Trypanosoma brucei Tb927.3.3970, Cell growth-regulating nucleolar protein, putative

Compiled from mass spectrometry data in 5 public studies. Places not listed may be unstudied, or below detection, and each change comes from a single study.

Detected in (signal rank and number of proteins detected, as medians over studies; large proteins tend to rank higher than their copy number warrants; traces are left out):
- cultured cells [no. 1400 of 3700 (3 studies, 1200 to 2300)]
- bloodstream form [no. 1400 of 3900 (1 study)]

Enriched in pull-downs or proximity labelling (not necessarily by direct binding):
- streptavidin pull-downs from soluble fraction of Trypanosoma brucei procyclic cells | Y14-TurboID pull-down vs parental control | quantified only in Y14 (n=2)